# Dmel\CG9372 – Phenoloxidase-activating factor 2 in Drosophila melanogaster [Q9VW19]

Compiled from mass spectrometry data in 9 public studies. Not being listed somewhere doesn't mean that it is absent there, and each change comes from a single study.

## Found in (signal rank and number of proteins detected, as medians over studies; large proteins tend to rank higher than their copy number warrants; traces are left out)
trachea; no. 380 of 700 (1 study)
head; no. 2000 of 5300 (3 studies, 1600 to 2100)
prepupa; no. 2800 of 6900 (1 study)
larva; no. 2800 of 5100 (2 studies, 2600 to 2900)
S2R+ cells; no. 2600 of 4200 (1 study)

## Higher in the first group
salm knockdown vs wild type [indirect flight muscles of adult Drosophila melanogaster]: 1.8x (n=2)
RpS3 heterozygous mutant vs wild type [wing imaginal discs of third-instar larvae of Drosophila melanogaster]: 1.6x (n=3)

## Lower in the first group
Virilizer knockdown vs lacZ control knockdown [Drosophila S2R+ cells]: 1.7x (n=4)